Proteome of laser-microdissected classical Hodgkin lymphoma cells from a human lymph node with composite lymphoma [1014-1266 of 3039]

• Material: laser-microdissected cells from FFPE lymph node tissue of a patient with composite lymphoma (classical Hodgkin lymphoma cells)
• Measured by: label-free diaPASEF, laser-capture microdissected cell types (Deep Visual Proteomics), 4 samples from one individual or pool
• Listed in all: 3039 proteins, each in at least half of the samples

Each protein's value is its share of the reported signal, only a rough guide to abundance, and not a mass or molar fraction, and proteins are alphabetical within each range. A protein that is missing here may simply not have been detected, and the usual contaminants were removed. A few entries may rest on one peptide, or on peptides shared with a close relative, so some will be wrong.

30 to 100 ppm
Symbol,Protein id,Protein
ABI1,Q8IZP0,Abl interactor 1
ACAT2,Q9BWD1,"Acetyl-CoA acetyltransferase, cytosolic"
ACOT7,O00154,Cytosolic acyl coenzyme A thioester hydrolase
ADD3,Q9UEY8,Gamma-adducin
ADH5,P11766,Alcohol dehydrogenase class-3
ADK,P55263,Adenosine kinase
ADPRS,Q9NX46,ADP-ribosylhydrolase ARH3
AGA,P20933,N(4)-(beta-N-acetylglucosaminyl)-L-asparaginase
AGO1,Q9UL18,Protein argonaute-1
AIFM1,O95831,"Apoptosis-inducing factor 1, mitochondrial"
ALDH1B1,P30837,"Aldehyde dehydrogenase X, mitochondrial"
AP2M1,Q96CW1,AP-2 complex subunit mu
APEH,P13798,Acylamino-acid-releasing enzyme
APOA4,P06727,Apolipoprotein A-IV
AQR,O60306,RNA helicase aquarius
ARHGAP25,P42331,Rho GTPase-activating protein 25
ATP5PB,P24539,"ATP synthase peripheral stalk subunit b, mitochondrial"
ATP5PF,P18859,"ATP synthase peripheral stalk subunit F6, mitochondrial"
ATXN2L,Q8WWM7,Ataxin-2-like protein
B2M,P61769,Beta-2-microglobulin
BCAS2,O75934,Pre-mRNA-splicing factor SPF27
BOP1,Q14137,Ribosome biogenesis protein BOP1
CAPRIN1,Q14444,Caprin-1
CARS1,P49589,"Cysteine--tRNA ligase, cytoplasmic"
CCS,O14618,Copper chaperone for superoxide dismutase
CD37,P11049,Leukocyte antigen CD37
CD44,P16070,CD44 antigen
CD74,P04233,HLA class II histocompatibility antigen gamma chain
CD99,P14209,CD99 antigen
CDC37,Q16543,Hsp90 co-chaperone Cdc37
CDK1,P06493,Cyclin-dependent kinase 1
CHAMP1,Q96JM3,Chromosome alignment-maintaining phosphoprotein 1
CHRAC1,Q9NRG0,Chromatin accessibility complex protein 1
CKAP4,Q07065,Cytoskeleton-associated protein 4
CMPK1,P30085,UMP-CMP kinase
CMTM7,Q96FZ5,CKLF-like MARVEL transmembrane domain-containing protein 7
CNPY2,Q9Y2B0,Protein canopy homolog 2
CNPY3,Q9BT09,Protein canopy homolog 3
COPE,O14579,Coatomer subunit epsilon
COPG1,Q9Y678,Coatomer subunit gamma-1
COPS3,Q9UNS2,COP9 signalosome complex subunit 3
COX4I1,P13073,"Cytochrome c oxidase subunit 4 isoform 1, mitochondrial"
CP,P00450,Ceruloplasmin
CPT1A,P50416,"Carnitine O-palmitoyltransferase 1, liver isoform"
CTSB,P07858,Cathepsin B
CYCS,P99999,Cytochrome c
CYRIA/CYRIB,Q9H0Q0,CYFIP-related Rac1 interactor A
DAZAP1,Q96EP5,DAZ-associated protein 1
DDAH2,O95865,Putative hydrolase DDAH2
DDI2,Q5TDH0,Protein DDI1 homolog 2
DDX18,Q9NVP1,ATP-dependent RNA helicase DDX18
DDX23,Q9BUQ8,Probable ATP-dependent RNA helicase DDX23
DDX27,Q96GQ7,Probable ATP-dependent RNA helicase DDX27
DIAPH1,O60610,Protein diaphanous homolog 1
DLD,P09622,"Dihydrolipoyl dehydrogenase, mitochondrial"
DNAJA2,O60884,DnaJ homolog subfamily A member 2
DNM1L,O00429,Dynamin-1-like protein
DNM2,P50570,Dynamin-2
DPP7,Q9UHL4,Dipeptidyl peptidase 2
DYNC1I2,Q13409,Cytoplasmic dynein 1 intermediate chain 2
DYNLL1,P63167,"Dynein light chain 1, cytoplasmic"
DYNLL2,Q96FJ2,"Dynein light chain 2, cytoplasmic"
EBNA1BP2,Q99848,Probable rRNA-processing protein EBP2
ECHDC1,Q9NTX5,Ethylmalonyl-CoA decarboxylase
ECPAS,Q5VYK3,Proteasome adapter and scaffold protein ECM29
EFHD1,Q9BUP0,EF-hand domain-containing protein D1
EHD1,Q9H4M9,EH domain-containing protein 1
EIF2A,Q9BY44,Eukaryotic translation initiation factor 2A
EIF2B4,Q9UI10,Translation initiation factor eIF2B subunit delta
EIF3I,Q13347,Eukaryotic translation initiation factor 3 subunit I
EIF4G2,P78344,Eukaryotic translation initiation factor 4 gamma 2
EIF5,P55010,Eukaryotic translation initiation factor 5
EIF5B,O60841,Eukaryotic translation initiation factor 5B
ELOC,Q15369,Elongin-C
EPHX1,P07099,Epoxide hydrolase 1
ERAP1,Q9NZ08,Endoplasmic reticulum aminopeptidase 1
FAM98B,Q52LJ0,Protein FAM98B
FARSB,Q9NSD9,Phenylalanine--tRNA ligase beta subunit
FBLL1,A6NHQ2,RNA 2'-O-methyltransferase FBLL1
FGA,P02671,Fibrinogen alpha chain
FGG,P02679,Fibrinogen gamma chain
FKBP1A,P62942,Peptidyl-prolyl cis-trans isomerase FKBP1A
FMNL1,O95466,Formin-like protein 1
FTL,P02792,Ferritin light chain
FYB1,O15117,FYN-binding protein 1
GAK,O14976,Cyclin-G-associated kinase
GAL3ST2,Q9H3Q3,Galactose-3-O-sulfotransferase 2
GATAD2A,Q86YP4,Transcriptional repressor p66-alpha
GATD3,P0DPI2,"Glutamine amidotransferase-like class 1 domain-containing protein 3, mitochondrial"
GC,P02774,Vitamin D-binding protein
GCA,P28676,Grancalcin
GIMAP1,Q8WWP7,GTPase IMAP family member 1
GMFB,P60983,Glia maturation factor beta
GMPS,P49915,GMP synthase [glutamine-hydrolyzing]
GNAS,P63092,Guanine nucleotide-binding protein G(s) subunit alpha isoforms short
GNL1,P36915,Guanine nucleotide-binding protein-like 1
GNL2,Q13823,Nucleolar GTP-binding protein 2
GNL3,Q9BVP2,Guanine nucleotide-binding protein-like 3
GRHPR,Q9UBQ7,Glyoxylate reductase/hydroxypyruvate reductase
GSPT1,P15170,Eukaryotic peptide chain release factor GTP-binding subunit ERF3A
HARS1,P12081,"Histidine--tRNA ligase, cytoplasmic"
HAT1,O14929,Histone acetyltransferase type B catalytic subunit
HDAC1/HDAC2,Q13547,Histone deacetylase 1
HDLBP,Q00341,Vigilin
HGS,O14964,Hepatocyte growth factor-regulated tyrosine kinase substrate
HLA-DPA1,P20036,"HLA class II histocompatibility antigen, DP alpha 1 chain"
HLA-DPB1,P04440,"HLA class II histocompatibility antigen, DP beta 1 chain"
HMGN1,P05114,Non-histone chromosomal protein HMG-14
HNRNPLL,Q8WVV9,Heterogeneous nuclear ribonucleoprotein L-like
HPRT1,P00492,Hypoxanthine-guanine phosphoribosyltransferase
HUWE1,Q7Z6Z7,E3 ubiquitin-protein ligase HUWE1
IGHG2,P01859,Immunoglobulin heavy constant gamma 2
ILK,Q13418,Scaffold protein ILK
IST1,P53990,IST1 homolog
JAGN1,Q8N5M9,Protein jagunal homolog 1
KCTD12,Q96CX2,BTB/POZ domain-containing protein KCTD12
KIF2A,O00139,Kinesin-like protein KIF2A
LARP1,Q6PKG0,La-related protein 1
LCP2,Q13094,Lymphocyte cytosolic protein 2
LETM1,O95202,Mitochondrial proton/calcium exchanger protein
LMAN1,P49257,Protein ERGIC-53
LNPK,Q9C0E8,Endoplasmic reticulum junction formation protein lunapark
LRRC59,Q96AG4,Leucine-rich repeat-containing protein 59
LUC7L3,O95232,Luc7-like protein 3
LUM,P51884,Lumican
MAP2K1,Q02750,Dual specificity mitogen-activated protein kinase kinase 1
MAP2K2/MAP2K1,P36507,Dual specificity mitogen-activated protein kinase kinase 2
MAP7D1,Q3KQU3,MAP7 domain-containing protein 1
MAPK9/MAPK14,P45984,Mitogen-activated protein kinase 9
MSH2,P43246,DNA mismatch repair protein Msh2
MYH14,Q7Z406,Myosin-14
NAXE,Q8NCW5,NAD(P)H-hydrate epimerase
NCEH1,Q6PIU2,Neutral cholesterol ester hydrolase 1
NDUFA13,Q9P0J0,NADH dehydrogenase [ubiquinone] 1 alpha subcomplex subunit 13
NDUFS3,O75489,"NADH dehydrogenase [ubiquinone] iron-sulfur protein 3, mitochondrial"
NDUFV1,P49821,"NADH dehydrogenase [ubiquinone] flavoprotein 1, mitochondrial"
NDUFV2,P19404,"NADH dehydrogenase [ubiquinone] flavoprotein 2, mitochondrial"
NEDD8,Q15843,Ubiquitin-like protein NEDD8
NEK9,Q8TD19,Serine/threonine-protein kinase Nek9
NGDN,Q8NEJ9,Neuroguidin
NSFL1C,Q9UNZ2,NSFL1 cofactor p47
NT5DC1,Q5TFE4,5'-nucleotidase domain-containing protein 1
NUDT21,O43809,Cleavage and polyadenylation specificity factor subunit 5
NUP210,Q8TEM1,Nuclear pore membrane glycoprotein 210
OSGEP,Q9NPF4,tRNA N6-adenosine threonylcarbamoyltransferase
OXCT1,P55809,"Succinyl-CoA:3-ketoacid coenzyme A transferase 1, mitochondrial"
PAFAH1B2,P68402,Platelet-activating factor acetylhydrolase IB subunit alpha2
PAK2,Q13177,Serine/threonine-protein kinase PAK 2
PAXX,Q9BUH6,Protein PAXX
PDCD6,O75340,Programmed cell death protein 6
PELP1,Q8IZL8,"Proline-, glutamic acid- and leucine-rich protein 1"
PFKL,P17858,"ATP-dependent 6-phosphofructokinase, liver type"
PFKM/PFKL/PFKP,P08237,"ATP-dependent 6-phosphofructokinase, muscle type"
PHF6,Q8IWS0,PHD finger protein 6
PITPNA,Q00169,Phosphatidylinositol transfer protein alpha isoform
PLAA,Q9Y263,Phospholipase A-2-activating protein
PLEKHA2,Q9HB19,Pleckstrin homology domain-containing family A member 2
PLIN3,O60664,Perilipin-3
PMVK,Q15126,Phosphomevalonate kinase
POLR2E,P19388,"DNA-directed RNA polymerases I, II, and III subunit RPABC1"
PPID,Q08752,Peptidyl-prolyl cis-trans isomerase D
PPIF,P30405,"Peptidyl-prolyl cis-trans isomerase F, mitochondrial"
PPP1CB,P62140,Serine/threonine-protein phosphatase PP1-beta catalytic subunit
PPP1CC,P36873,Serine/threonine-protein phosphatase PP1-gamma catalytic subunit
PRDX4,Q13162,Peroxiredoxin-4
PRKACA/PRKACB,P17612,cAMP-dependent protein kinase catalytic subunit alpha
PRMT1,Q99873,Protein arginine N-methyltransferase 1
PRMT5,O14744,Protein arginine N-methyltransferase 5
PRPF40A,O75400,Pre-mRNA-processing factor 40 homolog A
PRPSAP2,O60256,Phosphoribosyl pyrophosphate synthase-associated protein 2
PSMD9,O00233,26S proteasome non-ATPase regulatory subunit 9
PSME3,P61289,Proteasome activator complex subunit 3
PSME3IP1,Q9GZU8,PSME3-interacting protein
PTER,Q96BW5,N-acetyltaurine hydrolase
PTPRCAP,Q14761,Protein tyrosine phosphatase receptor type C-associated protein
PYM1,Q9BRP8,Partner of Y14 and mago
QARS1,P47897,Glutamine--tRNA ligase
RAB10,P61026,Ras-related protein Rab-10
RAB21,Q9UL25,Ras-related protein Rab-21
RAB5C,P51148,Ras-related protein Rab-5C
RAB8B,Q92930,Ras-related protein Rab-8B
RAC1,P63000,Ras-related C3 botulinum toxin substrate 1
RAD23A/RAD23B,P54725,UV excision repair protein RAD23 homolog A
RAD50,Q92878,DNA repair protein RAD50
RASAL3,Q86YV0,RAS protein activator like-3
RECQL,P46063,ATP-dependent DNA helicase Q1
RETREG3,Q86VR2,Reticulophagy regulator 3
RFX1,P22670,MHC class II regulatory factor RFX1
RGS19,P49795,Regulator of G-protein signaling 19
RNASEH2A,O75792,Ribonuclease H2 subunit A
RNF126,Q9BV68,E3 ubiquitin-protein ligase RNF126
RNF213,Q63HN8,E3 ubiquitin-protein ligase RNF213
RPF1,Q9H9Y2,Ribosome production factor 1
RPL34,P49207,Large ribosomal subunit protein eL34
RPL38,P63173,Large ribosomal subunit protein eL38
RPS15A,P62244,Small ribosomal subunit protein uS8
RPS28,P62857,Small ribosomal subunit protein eS28
RRM1,P23921,Ribonucleoside-diphosphate reductase large subunit
RRM2,P31350,Ribonucleoside-diphosphate reductase subunit M2
RRP12,Q5JTH9,RRP12-like protein
RRP1B,Q14684,Ribosomal RNA processing protein 1 homolog B
SAFB,Q15424,Scaffold attachment factor B1
SEC23A,Q15436,Protein transport protein Sec23A
SEPHS1,P49903,"Selenide, water dikinase 1"
SERPINA3,P01011,Alpha-1-antichymotrypsin
SF3A3,Q12874,Splicing factor 3A subunit 3
SF3B4,Q15427,Splicing factor 3B subunit 4
SKIL,P12757,Ski-like protein
SLFN5,Q08AF3,Schlafen family member 5
SLTM,Q9NWH9,SAFB-like transcription modulator
SMAP2,Q8WU79,Stromal membrane-associated protein 2
SMARCA2/SMARCA4,P51531,SWI/SNF-related matrix-associated actin-dependent regulator of chromatin subfamily A member 2
SMARCC1,Q92922,SWI/SNF complex subunit SMARCC1
SMARCC2,Q8TAQ2,SWI/SNF complex subunit SMARCC2
SNRPB,P14678,Small nuclear ribonucleoprotein-associated proteins B and B'
SNRPC,P09234,U1 small nuclear ribonucleoprotein C
SNX18,Q96RF0,Sorting nexin-18
SNX3,O60493,Sorting nexin-3
SP100,P23497,Nuclear autoantigen Sp-100
SQSTM1,Q13501,Sequestosome-1
SRM,P19623,Spermidine synthase
SRRM1,Q8IYB3,Serine/arginine repetitive matrix protein 1
SSR4,P51571,Translocon-associated protein subunit delta
ST13,P50502,Hsc70-interacting protein
STAT5A,P42229,Signal transducer and activator of transcription 5A
STXBP5,Q5T5C0,Syntaxin-binding protein 5
SYK,P43405,Tyrosine-protein kinase SYK
SYNGR2,O43760,Synaptogyrin-2
TARDBP,Q13148,TAR DNA-binding protein 43
TARS1,P26639,"Threonine--tRNA ligase 1, cytoplasmic"
TGM2,P21980,Protein-glutamine gamma-glutamyltransferase 2
THYN1,Q9P016,Thymocyte nuclear protein 1
TMEM43,Q9BTV4,Transmembrane protein 43
TNPO2/TNPO1,O14787,Transportin-2
TOP1,P11387,DNA topoisomerase 1
TPR,P12270,Nucleoprotein TPR
TRAF3IP3,Q9Y228,TRAF3-interacting JNK-activating modulator
TUBB3/TUBB6,Q13509,Tubulin beta-3 chain
TXNRD1,Q16881,"Thioredoxin reductase 1, cytoplasmic"
U2SURP,O15042,U2 snRNP-associated SURP motif-containing protein
UBE2I,P63279,SUMO-conjugating enzyme UBC9
UBE2S,Q16763,Ubiquitin-conjugating enzyme E2 S
UBXN1,Q04323,UBX domain-containing protein 1
UGGT1,Q9NYU2,UDP-glucose:glycoprotein glucosyltransferase 1
UMPS,P11172,Uridine 5'-monophosphate synthase
VDAC1,P21796,Non-selective voltage-gated ion channel VDAC1
VPS4B,O75351,Vacuolar protein sorting-associated protein 4B
WAS,P42768,Actin nucleation-promoting factor WAS
WBP11,Q9Y2W2,WW domain-binding protein 11
YBX1,P67809,Y-box-binding protein 1
YTHDF2,Q9Y5A9,YTH domain-containing family protein 2
ZC3H4,Q9UPT8,Zinc finger CCCH domain-containing protein 4
ZNF268,Q14587,Zinc finger protein 268